Title: LDHA (L-lactate dehydrogenase A chain) in Bos taurus [P19858]

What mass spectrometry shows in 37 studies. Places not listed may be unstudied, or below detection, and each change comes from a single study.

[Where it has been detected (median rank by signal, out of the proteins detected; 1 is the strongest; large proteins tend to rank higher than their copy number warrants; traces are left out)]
- longissimus thoracis muscle — no. 11 of 600 (1 study)
- skeletal muscle — no. 16 of 580 (2 studies, 16 to 17)
- granulosa cells — no. 50 of 4100 (1 study)
- submandibular gland — no. 53 of 3100 (1 study)
- foodcrust — no. 19 of 230 (1 study)
- endometrial epithelial cells — no. 66 of 1700 (1 study)
- MDBK cells — no. 93 of 3100 (1 study)
- rumen epithelium — no. 93 of 3000 (1 study)
- MDBK cells (Bos taurus with Caprine alphaherpesvirus 1) — no. 110 of 3100 (1 study)
- myoblasts — no. 140 of 4800 (1 study)
- vitreous humor — no. 70 of 1200 (1 study)
- sperm — no. 89 of 1700 (3 studies, 78 to 91)
- liver — no. 83 of 720 (1 study)
- oocytes — no. 87 of 700 (2 studies, 52 to 120)
- corpus luteum — no. 140 of 1700 (1 study)
- rumen wall — no. 90 of 560 (1 study)
- embryo — no. 160 of 1700 (1 study)
- blood serum — no. 80 of 400 (1 study)
- 4-6 cell embryo — no. 220 of 1600 (1 study)
- cerebral cortex — no. 240 of 1200 (1 study)
- 8-12 cell embryo — no. 300 of 1600 (1 study)
- blastocyst — no. 410 of 2200 (2 studies, 300 to 530)
- kidney — no. 870 of 5200 (1 study)
- milk somatic cells — no. 550 of 1500 (1 study)
- arcuate nucleus — no. 1100 of 4300 (1 study)
- testis — no. 1400 of 4400 (1 study)
- anterior pituitary — no. 2500 of 3800 (1 study)

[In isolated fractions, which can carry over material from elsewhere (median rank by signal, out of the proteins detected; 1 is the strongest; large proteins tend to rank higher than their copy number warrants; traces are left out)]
- rod outer segments, membranes — no. 48 of 2900 (1 study)
- vitreous humor, extracellular vesicles — no. 30 of 970 (1 study)
- BL20 cells, extracellular vesicles (Bos taurus with Theileria annulata) — no. 45 of 810 (1 study)
- blood serum, filter-retained particles — no. 100 of 1100 (1 study)
- retinal rod outer segment discs, soluble fraction — no. 39 of 140 (1 study)
- articular cartilage, culture medium — no. 87 of 470 (1 study)
- fetal bovine serum, small extracellular vesicles — no. 120 of 800 (1 study)
- retinal rod outer segment discs, membranes — no. 110 of 380 (1 study)
- uterine fluid, extracellular vesicles — no. 240 of 1600 (2 studies, 180 to 300)

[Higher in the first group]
- corpus luteum of German Fleckvieh dairy cows | estrous cycle day >18 vs day 13-17 (regression) | 7.2× (n=8)

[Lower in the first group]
- culture medium of knee articular cartilage explants from 1-2-week-old calves | mechanical injury vs uninjured | 1.7× (n=3)
- culture medium of knee articular cartilage explants from 1-2-week-old calves | dexamethasone vs none, both with injury plus cytokines | 2× (n=3)
- corpus luteum of German Fleckvieh dairy cows | estrous cycle day 8-12 vs day 5-7 | 4.4× (n=8)

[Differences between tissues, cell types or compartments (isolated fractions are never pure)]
- insoluble fraction of lens cortex fiber cells from bovine lenses | outer cortex region 1 vs outer cortex region 2 | 2.2× higher (n=4)